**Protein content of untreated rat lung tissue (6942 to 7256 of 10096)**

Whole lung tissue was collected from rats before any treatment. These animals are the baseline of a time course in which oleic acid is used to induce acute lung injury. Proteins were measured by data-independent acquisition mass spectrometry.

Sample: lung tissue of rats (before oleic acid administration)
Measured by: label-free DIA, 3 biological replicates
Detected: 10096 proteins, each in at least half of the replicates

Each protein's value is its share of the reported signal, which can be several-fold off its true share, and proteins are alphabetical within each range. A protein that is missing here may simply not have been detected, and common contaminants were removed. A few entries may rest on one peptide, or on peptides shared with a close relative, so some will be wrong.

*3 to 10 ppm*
Abcc10
Abtb2
AC139642.2
Ace2
Actr3b
Adam15
Adgrg3
Aff4
Afmid
Aig1
Ak6
Ak7
Angptl2
Ankib1
Anxa9
Arhgap4
Arhgef3
Arhgef5
Ark2n
Armcx3
Arnt
Atp6v1c2
Bach1
Baz1b
Bbs1
Bbs2
Bcl2l14
Bcl2l2
Bola3
Bop1
Brd8
C10h5orf15
C13h1orf21
C13h2orf76
C1qtnf2
Cadps2
Card11
Card9
Casp9
Cbll1
Ccdc28a
Ccdc88c
Ccpg1
Cdh3
Cdk13
Cdk19
Cdk20
Cdkn2b
Ceacam4
Chd3
Cimap1b
Cln3
Clstn2
Cmahp
Cnot8
Cpe
Crybg1
Csta3
Ctdspl2
Ctu1
Cwc22
Cwc25
Cyba
Cys1
Dcaf13
Dcaf5
Dcp2
Dcun1d2
Ddx20
Ddx31
Def6
Dennd4a
Dffb
Dgkd
Dhrs3
Dhrs9
Dlg4
Dph1
Dpy19l1
Dtnbp1
Dus2
Dusp22
Dynlt4
Efhc1
Egflam
Eno1-ps20
ENSRNOG00000062762
ENSRNOG00000063707
ENSRNOG00000064589
ENSRNOG00000065156
ENSRNOG00000066862
ENSRNOG00000067010
ENSRNOG00000070192
Entrep1
Epb41l4a
Epg5
Ercc1
Ercc5
Ero1b
Exd2
Ext2
Eya4
Ezh1
F2r
F8a1
Fbxw9
Fchsd2
Fcrl1
Fgf1
Ficd
Fiz1
Foxj2
Fusl1
Galnt18
Gata6
Ggt1
Ggta1
Ghdc
Gja1
Gle1
Glmn
Gnmt
Gpbp1
Gpkow
Gtf2e1
Haus6
Helz
Hoxa5
Hps5
Hps6
Hsd3b7
Hydin
Ifi44
Ifrd1
Igkvl-ps2
Ikbke
Ints15
Kansl3
Kcna3
Kcnd3
Kdf1
Kifap3
Kin
Klhdc7a
Klrg2
Kmt2b
Kri1
Krr1
Lars2
Lats2
Lbp
Lck
Lclat1
Ldb1
Lef1
Lgi3
Lhpp
Liph
Lrrc25
Lrrc32
Lsm12
Lsm6
Lysmd2
Lysmd3
Magix
Mak16
Mbl2
Med13
Med27
Med7
Micall1
Mief1
Mns1
Mrpl2
Mrpl40
Mrpl49
Msl3
Mt-nd4
Mtmr14
Naa10
Nab1
Ncapd2
Ncoa2
Ndfip1
Nefl
Nelfe
Nemp1
Nfat5
Nfatc1
Nol6
Npr2
Nr2f6
Nubpl
Nudt13
Opcml
Osgepl1
Oxnad1
Pcdh3
Pdxkl1
Pex1
Pgk2
Phkg2
Pja1
Pknox1
Plcd3
Pld1
Pold4
Polr2d
Pptc7
Praf2
Prcc
Prmt7
Procr
Prpf18
Prrg3
Psme3ip1
Pus10
Pvalb
Pxmp4
R3hcc1
Rad9a
Rap1gap2
Rassf4
Rbm28
Rbm33
Rbms3
Rcbtb1
Retreg3
Rfc1
Rffl
Rgs7
Rhag
Rhoq
Riox1
Ror2
Rpp25l
Rpp38
Rps29
Rpusd4
Rrp7a
Rwdd3
Samd9
Scyl3
Sema6a
Senp1
Sgcg
Shb
Sirt6
SLC16A2
Slc25a19
Slc25a30
Slc25a31
Slc26a11
Slc30a5
Slc35b4
Slc39a3
Slco4c1
Smarcal1
Smc4
Sncg
Snx10
Snx8
Sp2
Spata2
Spryd3
Ssc5d
St3gal6
Stard3
Stard7
Stat5a
Stau2
Stxbp4
Sufu
Sugp2
Supt16h
Sync
Synj2
Tagln3
Tatdn3
Tbc1d12
Tbp
Tbx4
Tc2n
Telo2
Tgfbr1
Tgs1
Tmc6
Tmco6
Tmem119
Tmsb10
Tnfaip3
Tnrc6c
Tpd52l1
Tpk1
Trmt6
Trmt61a
Troap
Tsfm
Ttc19
Ttyh3
Tut4
Txnl4b
Txnrd3
Unc45b
Utp15
Utp25
Vipr2
Vwa5al1
Wdfy2
Wdr74
Zfp592
Zfp646
Znf143
Znf24
Znf740